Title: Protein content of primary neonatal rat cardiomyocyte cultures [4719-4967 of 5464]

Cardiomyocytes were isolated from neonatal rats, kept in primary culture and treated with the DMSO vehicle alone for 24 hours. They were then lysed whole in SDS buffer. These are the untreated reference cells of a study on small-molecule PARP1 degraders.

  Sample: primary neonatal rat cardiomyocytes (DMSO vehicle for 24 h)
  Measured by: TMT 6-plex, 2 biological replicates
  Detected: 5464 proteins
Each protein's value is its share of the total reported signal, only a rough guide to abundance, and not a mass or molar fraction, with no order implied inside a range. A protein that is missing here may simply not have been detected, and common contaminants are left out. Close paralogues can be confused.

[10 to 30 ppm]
{"Symbol": "0610009D07Rik", "Description": "M0R835_RAT Protein 0610009D07Rik"}
{"Symbol": "Aatf", "Description": "Protein AATF"}
{"Symbol": "Adissp", "Description": "Adipose-secreted signaling protein"}
{"Symbol": "Agpat2", "Description": "D4AC45_RAT 1-acylglycerol-3-phosphate O-acyltransferase 2 (Lysophosphatidic acid acyltransferase, beta) (Predicted)"}
{"Symbol": "Ak4", "Description": "Adenylate kinase 4, mitochondrial"}
{"Symbol": "Alkbh7", "Description": "M0R7T2_RAT Protein Alkbh7"}
{"Symbol": "Amotl2", "Description": "Angiomotin-like protein 2"}
{"Symbol": "Ankrd13a", "Description": "Q5U313_RAT Ankyrin repeat domain 13a"}
{"Symbol": "Apba3", "Description": "Amyloid-beta A4 precursor protein-binding family A member 3"}
{"Symbol": "Apip", "Description": "D3ZUI1_RAT APAF1 interacting protein (Predicted), isoform CRA_b"}
{"Symbol": "Ar", "Description": "Androgen receptor"}
{"Symbol": "Arhgef11", "Description": "Rho guanine nucleotide exchange factor 11"}
{"Symbol": "Asb2", "Description": "Ankyrin repeat and SOCS box protein 2"}
{"Symbol": "Atg5", "Description": "Autophagy protein 5"}
{"Symbol": "Bad", "Description": "Bcl2-associated agonist of cell death"}
{"Symbol": "Becn1", "Description": "Beclin-1"}
{"Symbol": "Birc2", "Description": "Q6P6S1_RAT Baculoviral IAP repeat-containing 2"}
{"Symbol": "Bmp2k", "Description": "D4A0Z6_RAT Protein Bmp2k"}
{"Symbol": "Bod1", "Description": "Biorientation of chromosomes in cell division protein 1"}
{"Symbol": "Bsdc1", "Description": "D4A3M7_RAT Protein Bsdc1"}
{"Symbol": "C2", "Description": "G3V615_RAT Complement factor B, isoform CRA_b"}
{"Symbol": "Cars2", "Description": "B2GV57_RAT Protein Cars2"}
{"Symbol": "Ccdc80", "Description": "Coiled-coil domain-containing protein 80"}
{"Symbol": "Ccm2", "Description": "B1H273_RAT Ccm2 protein"}
{"Symbol": "Ccnh", "Description": "Cyclin-H"}
{"Symbol": "Ccny", "Description": "F1MA89_RAT Protein Ccny"}
{"Symbol": "Cdc42ep5", "Description": "D3ZWQ6_RAT CDC42 effector protein (Rho GTPase binding) 5 (Predicted)"}
{"Symbol": "Ces2c", "Description": "Acylcarnitine hydrolase"}
{"Symbol": "Cfap36", "Description": "Cilia- and flagella-associated protein 36"}
{"Symbol": "Clasrp", "Description": "CLK4-associating serine/arginine rich protein"}
{"Symbol": "Cnot11", "Description": "CCR4-NOT transcription complex subunit 11"}
{"Symbol": "Cox7c", "Description": "Cytochrome c oxidase subunit 7C, mitochondrial"}
{"Symbol": "Crnkl1", "Description": "Crooked neck-like protein 1"}
{"Symbol": "Ctcf", "Description": "Transcriptional repressor CTCF"}
{"Symbol": "Ctnna2", "Description": "D4A6H8_RAT Protein Ctnna2"}
{"Symbol": "Dab2ip", "Description": "F1LQE1_RAT Disabled homolog 2-interacting protein"}
{"Symbol": "Ddx52", "Description": "Probable ATP-dependent RNA helicase DDX52"}
{"Symbol": "Decr2", "Description": "Peroxisomal 2,4-dienoyl-CoA reductase [(3E)-enoyl-CoA-producing]"}
{"Symbol": "Dhx36", "Description": "ATP-dependent DNA/RNA helicase DHX36"}
{"Symbol": "Ebag9", "Description": "Receptor-binding cancer antigen expressed on SiSo cells"}
{"Symbol": "Ehhadh", "Description": "Peroxisomal bifunctional enzyme"}
{"Symbol": "Ei24", "Description": "Etoposide-induced protein 2.4 homolog"}
{"Symbol": "Eif4enif1", "Description": "D4ACF1_RAT Protein Eif4enif1"}
{"Symbol": "Exd2", "Description": "B2GUW4_RAT Exdl2 protein"}
{"Symbol": "Fam103a1", "Description": "D4AD33_RAT Protein Fam103a1"}
{"Symbol": "Fam105b", "Description": "B0BMY6_RAT LOC64038 protein"}
{"Symbol": "Fam107b", "Description": "Protein FAM107B"}
{"Symbol": "Fam234b", "Description": "Protein FAM234B"}
{"Symbol": "Fam63b", "Description": "D3ZWA1_RAT Protein Fam63b"}
{"Symbol": "Fam76b", "Description": "D3Z8B9_RAT Protein Fam76b"}
{"Symbol": "Far1", "Description": "Fatty acyl-CoA reductase 1"}
{"Symbol": "Fbxw8", "Description": "F-box/WD repeat-containing protein 8"}
{"Symbol": "Fez2", "Description": "Fasciculation and elongation protein zeta-2"}
{"Symbol": "Fgb", "Description": "Fibrinogen beta chain"}
{"Symbol": "Fkbp14", "Description": "Q5XID8_RAT FK506 binding protein 14"}
{"Symbol": "Ftsj1", "Description": "D3ZZA1_RAT Protein Ftsj1"}
{"Symbol": "Gab2", "Description": "GRB2-associated-binding protein 2"}
{"Symbol": "Ganc", "Description": "D4A7G5_RAT Protein Ganc"}
{"Symbol": "Gata6", "Description": "Transcription factor GATA-6"}
{"Symbol": "Ggps1", "Description": "Geranylgeranyl pyrophosphate synthase"}
{"Symbol": "Gmip", "Description": "D3ZA46_RAT Gem-interacting protein (Predicted)"}
{"Symbol": "Golph3l", "Description": "Golgi phosphoprotein 3-like"}
{"Symbol": "Grwd1", "Description": "Glutamate-rich WD repeat-containing protein 1"}
{"Symbol": "Gtse1", "Description": "D3ZPA8_RAT Protein Gtse1"}
{"Symbol": "Guf1", "Description": "D3ZHF8_RAT Protein Guf1"}
{"Symbol": "Gulp1", "Description": "PTB domain-containing engulfment adapter protein 1"}
{"Symbol": "Hmgn3", "Description": "M0R953_RAT High mobility group nucleosome-binding domain-containing protein 3"}
{"Symbol": "Hsd17b11", "Description": "Estradiol 17-beta-dehydrogenase 11"}
{"Symbol": "Ighmbp2", "Description": "DNA-binding protein SMUBP-2"}
{"Symbol": "Inpp4a", "Description": "Inositol polyphosphate-4-phosphatase type I A"}
{"Symbol": "Inpp5f", "Description": "D3ZKG7_RAT Inositol polyphosphate-5-phosphatase F (Predicted), isoform CRA_c"}
{"Symbol": "Irf7", "Description": "Q3SWU2_RAT Interferon regulatory factor 7"}
{"Symbol": "Itga8", "Description": "B5DEG1_RAT Protein Itga8"}
{"Symbol": "Itgb3", "Description": "Integrin beta-3"}
{"Symbol": "Kdelc1", "Description": "F7FHZ5_RAT KDEL (Lys-Asp-Glu-Leu) containing 1, isoform CRA_b"}
{"Symbol": "Kif16b", "Description": "D3ZFN9_RAT Protein Kif16b"}
{"Symbol": "Leo1", "Description": "RNA polymerase-associated protein LEO1"}
{"Symbol": "Lig1", "Description": "DNA ligase 1"}
{"Symbol": "Lman1", "Description": "F1LRA1_RAT Protein ERGIC-53"}
{"Symbol": "LOC100361913", "Description": "D3ZE02_RAT Protein LOC100361913"}
{"Symbol": "LOC100364500", "Description": "E9PT10_RAT Protein RT1-CE4"}
{"Symbol": "LOC100365259", "Description": "M0R8V7_RAT Protein LOC100365259"}
{"Symbol": "LOC100910934", "Description": "Q4V797_RAT Interferon-gamma-inducible GTPase Ifgga1 protein"}
{"Symbol": "LOC100911365", "Description": "D3ZVI9_RAT Parkinson disease 7 domain containing 1 (Predicted), isoform CRA_a"}
{"Symbol": "LOC691984", "Description": "M0RAL7_RAT Protein LOC691984"}
{"Symbol": "Loh12cr1", "Description": "B1H257_RAT Loss of heterozygosity, 12, chromosomal region 1 homolog (Human)"}
{"Symbol": "Lrrc8c", "Description": "Volume-regulated anion channel subunit LRRC8C"}
{"Symbol": "Lss", "Description": "Lanosterol synthase"}
{"Symbol": "Ltv1", "Description": "Protein LTV1 homolog"}
{"Symbol": "Lypla2", "Description": "Acyl-protein thioesterase 2"}
{"Symbol": "Lztfl1", "Description": "Leucine zipper transcription factor-like protein 1"}
{"Symbol": "M0R6U1", "Description": "M0R6U1_RAT Uncharacterized protein"}
{"Symbol": "Man1a2", "Description": "D3ZR49_RAT Protein Man1a2"}
{"Symbol": "Man2a2", "Description": "D4A4J3_RAT Protein Man2a2"}
{"Symbol": "Mapkap1", "Description": "Target of rapamycin complex 2 subunit MAPKAP1"}
{"Symbol": "Mb21d2", "Description": "D4ACS3_RAT Protein Mb21d2"}
{"Symbol": "Mcfd2", "Description": "Multiple coagulation factor deficiency protein 2 homolog"}
{"Symbol": "Mcm3ap", "Description": "D3ZTA3_RAT Minichromosome maintenance deficient 3 (S. cerevisiae) associated protein (Predicted), isoform CRA_b"}
{"Symbol": "Mettl2b", "Description": "D3ZQ63_RAT Methyltransferase like 2 (Predicted)"}
{"Symbol": "Mitf", "Description": "Microphthalmia-associated transcription factor"}
{"Symbol": "Mknk1", "Description": "MAP kinase-interacting serine/threonine-protein kinase 1"}
{"Symbol": "Mmrn2", "Description": "D4ABX6_RAT Protein Mmrn2"}
{"Symbol": "Mpdz", "Description": "Multiple PDZ domain protein"}
{"Symbol": "Mphosph6", "Description": "B2RYS3_RAT LOC686999 protein"}
{"Symbol": "Mrp63", "Description": "B2RZD0_RAT Mitochondrial ribosomal protein 63"}
{"Symbol": "Mrpl23", "Description": "Large ribosomal subunit protein uL23m"}
{"Symbol": "Mrpl46", "Description": "Large ribosomal subunit protein mL46"}
{"Symbol": "Mrps15", "Description": "Small ribosomal subunit protein uS15m"}
{"Symbol": "Msmo1", "Description": "Methylsterol monooxygenase 1"}
{"Symbol": "Msto1", "Description": "D3ZMW3_RAT Misato homolog 1 (Drosophila) (Predicted), isoform CRA_a"}
{"Symbol": "Mthfs", "Description": "Q5M9F6_RAT 5,10-methenyltetrahydrofolate synthetase (5-formyltetrahydrofolate cyclo-ligase)"}
{"Symbol": "Nelfa", "Description": "Q5U2N1_RAT Protein Whsc2"}
{"Symbol": "Nfx1", "Description": "D4AE50_RAT Protein Nfx1"}
{"Symbol": "Nkap", "Description": "NF-kappa-B-activating protein"}
{"Symbol": "Notch2", "Description": "Neurogenic locus notch homolog protein 2"}
{"Symbol": "Oma1", "Description": "Metalloendopeptidase OMA1, mitochondrial"}
{"Symbol": "Os9", "Description": "Protein OS-9"}
{"Symbol": "Pals1", "Description": "Protein PALS1"}
{"Symbol": "Papss2", "Description": "B5DFH4_RAT Papss2 protein"}
{"Symbol": "Pcdhga12", "Description": "D4A498_RAT Protein Pcdhga12"}
{"Symbol": "Pdcd2", "Description": "Programmed cell death protein 2"}
{"Symbol": "Pdcl", "Description": "Phosducin-like protein"}
{"Symbol": "Pggt1b", "Description": "Geranylgeranyl transferase type-1 subunit beta"}
{"Symbol": "Phf14", "Description": "G3V9T6_RAT Protein Phf14"}
{"Symbol": "Phospho1", "Description": "G3V6P4_RAT Phosphatase, orphan 1 (Predicted)"}
{"Symbol": "Phyhd1", "Description": "Phytanoyl-CoA dioxygenase domain-containing protein 1"}
{"Symbol": "Phykpl", "Description": "B0BNC4_RAT Agxt2l2 protein"}
{"Symbol": "Plxna4a", "Description": "D3ZES7_RAT Protein Plxna4a"}
{"Symbol": "Pmvk", "Description": "Q5RK24_RAT Phosphomevalonate kinase"}
{"Symbol": "Polr2m", "Description": "DNA-directed RNA polymerase II subunit GRINL1A"}
{"Symbol": "Ppil2", "Description": "Q5RKH8_RAT Peptidylprolyl isomerase (Cyclophilin)-like 2"}
{"Symbol": "Ppp1r11", "Description": "E3 ubiquitin-protein ligase PPP1R11"}
{"Symbol": "Ppp1r14b", "Description": "Protein phosphatase 1 regulatory subunit 14B"}
{"Symbol": "Pum1", "Description": "D3Z8L5_RAT Protein Pum1"}
{"Symbol": "Purb", "Description": "F1LSL1_RAT Transcription factor Pur-beta"}
{"Symbol": "Pwp2", "Description": "D3ZV54_RAT Protein Pwp2"}
{"Symbol": "Q6AXM9", "Description": "RNA ligase 1"}
{"Symbol": "Rai1", "Description": "D4A4Z4_RAT Protein Rai1"}
{"Symbol": "Rbpj", "Description": "M0R7Q3_RAT Protein Rbpj"}
{"Symbol": "RGD1306215", "Description": "B2RYB2_RAT Protein RGD1306215"}
{"Symbol": "RGD1308139", "Description": "D3ZXL5_RAT Protein RGD1308139"}
{"Symbol": "RGD1565784", "Description": "D4ACY1_RAT Protein RGD1565784"}
{"Symbol": "Riok1", "Description": "G3V7T0_RAT Serine/threonine-protein kinase RIO1"}
{"Symbol": "Rpap1", "Description": "RNA polymerase II-associated protein 1"}
{"Symbol": "Rps6ka4", "Description": "D3ZSB7_RAT Ribosomal protein S6 kinase"}
{"Symbol": "Rps6kb2", "Description": "D4AE24_RAT Protein Rps6kb2"}
{"Symbol": "RT1-M1-5", "Description": "F1M7X0_RAT Protein RT1-M1-5"}
{"Symbol": "Sbf2", "Description": "B5DEJ9_RAT LOC691036 protein"}
{"Symbol": "Sde2", "Description": "UBL fusion protein SDE2"}
{"Symbol": "Sfswap", "Description": "Splicing factor, suppressor of white-apricot homolog"}
{"Symbol": "Sgsh", "Description": "M0R7I5_RAT Protein Sgsh"}
{"Symbol": "Sh3glb2", "Description": "Endophilin-B2"}
{"Symbol": "Sin3a", "Description": "D3ZBP2_RAT Protein Sin3a"}
{"Symbol": "Slc39a10", "Description": "D4A517_RAT Protein Slc39a10"}
{"Symbol": "Slc7a1", "Description": "High affinity cationic amino acid transporter 1"}
{"Symbol": "Slc9a6", "Description": "Sodium/hydrogen exchanger 6"}
{"Symbol": "Slu7", "Description": "Pre-mRNA-splicing factor SLU7"}
{"Symbol": "Smyd5", "Description": "D3ZII8_RAT Protein Smyd5"}
{"Symbol": "Snrnp27", "Description": "D3ZR17_RAT Protein Snrnp27"}
{"Symbol": "Snupn", "Description": "Snurportin-1"}
{"Symbol": "Snx15", "Description": "Sorting nexin-15"}
{"Symbol": "Soat1", "Description": "Sterol O-acyltransferase 1"}
{"Symbol": "Soga1", "Description": "F1LYJ9_RAT Protein Soga1"}
{"Symbol": "Spcs1", "Description": "D3ZFK5_RAT Protein Spcs1"}
{"Symbol": "Spryd7", "Description": "SPRY domain-containing protein 7"}
{"Symbol": "Srebf2", "Description": "Sterol regulatory element-binding protein 2"}
{"Symbol": "Srf", "Description": "D3ZHH8_RAT Protein Srf"}
{"Symbol": "Srp9", "Description": "D4A511_RAT Signal recognition particle 9 kDa protein"}
{"Symbol": "Ssh3", "Description": "Protein phosphatase Slingshot homolog 3"}
{"Symbol": "St5", "Description": "D4A9H6_RAT Protein St5"}
{"Symbol": "Ston1", "Description": "F1MAC6_RAT Protein Ston1"}
{"Symbol": "Suco", "Description": "SUN domain-containing ossification factor"}
{"Symbol": "Tarbp2", "Description": "RISC-loading complex subunit TARBP2"}
{"Symbol": "Tbc1d2b", "Description": "D3ZAF7_RAT Protein Tbc1d2b"}
{"Symbol": "Tfb2m", "Description": "Dimethyladenosine transferase 2, mitochondrial"}
{"Symbol": "Thnsl2", "Description": "Threonine synthase-like 2"}
{"Symbol": "Thtpa", "Description": "Thiamine-triphosphatase"}
{"Symbol": "Timm22", "Description": "Mitochondrial import inner membrane translocase subunit Tim22"}
{"Symbol": "Tmed1", "Description": "Transmembrane emp24 domain-containing protein 1"}
{"Symbol": "Tmed8", "Description": "M0RAT6_RAT Protein Tmed8"}
{"Symbol": "Tmem131", "Description": "F1M5G8_RAT Protein Tmem131"}
{"Symbol": "Tnfsf18", "Description": "D4A3I1_RAT Protein Tnfsf18"}
{"Symbol": "Tnik", "Description": "D3ZZQ0_RAT Protein Tnik"}
{"Symbol": "Top3a", "Description": "D4A6J4_RAT Protein Top3a"}
{"Symbol": "Tram1", "Description": "Translocating chain-associated membrane protein 1"}
{"Symbol": "Trim32", "Description": "Q66H79_RAT Protein Trim32"}
{"Symbol": "Tsc2", "Description": "Tuberin"}
{"Symbol": "Ttc17", "Description": "Tetratricopeptide repeat protein 17"}
{"Symbol": "Tubb1", "Description": "M0R8B6_RAT Protein Tubb1"}
{"Symbol": "Tulp3", "Description": "F1M656_RAT Protein Tulp3"}
{"Symbol": "Uba7", "Description": "D3ZEU5_RAT Protein Uba7"}
{"Symbol": "Ubap1", "Description": "Ubiquitin-associated protein 1"}
{"Symbol": "Ubash3b", "Description": "F1LV21_RAT Protein Ubash3b"}
{"Symbol": "Ube2j1", "Description": "D4ABY4_RAT Protein Ube2j1"}
{"Symbol": "Ubl4a", "Description": "Ubiquitin-like protein 4A"}
{"Symbol": "Unk", "Description": "D3ZV40_RAT Protein Unk"}
{"Symbol": "Uqcc2", "Description": "Ubiquinol-cytochrome-c reductase complex assembly factor 2"}
{"Symbol": "Utp11l", "Description": "B5DF84_RAT Probable U3 small nucleolar RNA-associated protein 11"}
{"Symbol": "Vps51", "Description": "F1M1K3_RAT Protein Vps51"}
{"Symbol": "Wdfy1", "Description": "Q5U2Y7_RAT Protein Wdfy1"}
{"Symbol": "Wdr3", "Description": "D4A106_RAT Protein Wdr3"}
{"Symbol": "Wdr74", "Description": "D3ZMQ7_RAT Protein Wdr74"}
{"Symbol": "Wdr75", "Description": "LRRG00118"}
{"Symbol": "Wipf1", "Description": "WAS/WASL-interacting protein family member 1"}
{"Symbol": "Zcchc3", "Description": "D3ZZ10_RAT Protein Zcchc3"}
{"Symbol": "Znf830", "Description": "Zinc finger protein 830"}

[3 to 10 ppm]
{"Gene": "Ankhd1", "Description": "E9PTK9_RAT Protein Ankhd1"}
{"Gene": "Ankrd54", "Description": "Ankyrin repeat domain-containing protein 54"}
{"Gene": "Asf1a", "Description": "D3ZFM1_RAT ASF1 anti-silencing function 1 homolog A (S. cerevisiae) (Predicted), isoform CRA_a"}
{"Gene": "Atp6v0a2", "Description": "Q2I6B1_RAT ATPase, H+ transporting, lysosomal V0 subunit A2"}
{"Gene": "Clec10a", "Description": "C-type lectin domain family 10 member A"}
{"Gene": "Commd5", "Description": "COMM domain-containing protein 5"}
{"Gene": "Comp", "Description": "Cartilage oligomeric matrix protein"}
{"Gene": "Csnk1e", "Description": "Q9JJ76_RAT Casein kinase 1 epsilon"}
{"Gene": "Dok1", "Description": "Docking protein 1"}
{"Gene": "F1M2L5", "Description": "F1M2L5_RAT L-lactate dehydrogenase"}
{"Gene": "Fam134c", "Description": "B2GV94_RAT Fam134c protein"}
{"Gene": "Fnbp4", "Description": "F1MAK1_RAT Protein Fnbp4"}
{"Gene": "Gtf3c2", "Description": "D4A1Z4_RAT Protein Gtf3c2"}
{"Gene": "Ints2", "Description": "G3V6G2_RAT Ints2 protein"}
{"Gene": "Ipo13", "Description": "Importin-13"}
{"Gene": "Kif11", "Description": "F1MAB8_RAT Protein Kif11"}
{"Gene": "Klhl22", "Description": "Kelch-like protein 22"}
{"Gene": "Mettl16", "Description": "D3ZL09_RAT Protein Mettl16"}
{"Gene": "Mllt1", "Description": "M0R462_RAT Protein Mllt1"}
{"Gene": "Naa20", "Description": "B2RZ44_RAT N-acetyltransferase 5 (ARD1 homolog, S. cerevisiae)"}
{"Gene": "Nras", "Description": "GTPase NRas"}
{"Gene": "Polr2g", "Description": "DNA-directed RNA polymerase II subunit RPB7"}
{"Gene": "Ppfibp2", "Description": "G3V9H6_RAT Protein Ppfibp2"}
{"Gene": "Psen1", "Description": "Presenilin-1"}
{"Gene": "Psen2", "Description": "Presenilin-2"}
{"Gene": "R3hcc1", "Description": "F1LZB0_RAT Protein R3hcc1"}
{"Gene": "Rab27a", "Description": "Ras-related protein Rab-27A"}
{"Gene": "Racgap1", "Description": "B2GV02_RAT Protein LOC100909901"}
{"Gene": "Rc3h1", "Description": "D3ZKG8_RAT Protein Rc3h1"}
{"Gene": "Rc3h2", "Description": "D3ZBM2_RAT Membrane associated DNA binding protein (Predicted)"}
{"Gene": "Riok2", "Description": "Q5I0I1_RAT Protein Riok2"}
{"Gene": "Riox2", "Description": "Ribosomal oxygenase 2"}
{"Gene": "Shc1", "Description": "SHC-transforming protein 1"}
{"Gene": "Slc41a3", "Description": "Solute carrier family 41 member 3"}
{"Gene": "Slco3a1", "Description": "Solute carrier organic anion transporter family member 3A1"}
{"Gene": "Snap47", "Description": "Synaptosomal-associated protein 47"}
{"Gene": "Spp2", "Description": "Secreted phosphoprotein 24"}
{"Gene": "Sugp1", "Description": "SURP and G-patch domain-containing protein 1"}
{"Gene": "Wdr47", "Description": "G3V9M3_RAT Protein Wdr47"}
{"Gene": "Xpot", "Description": "D3ZZ62_RAT Exportin, tRNA (Nuclear export receptor for tRNAs) (Predicted), isoform CRA_a"}
{"Gene": "Zcchc7", "Description": "Zinc finger CCHC domain-containing protein 7"}
{"Gene": "Zfand6", "Description": "AN1-type zinc finger protein 6"}
{"Gene": "Zfyve9", "Description": "D3ZDC7_RAT Protein Zfyve9"}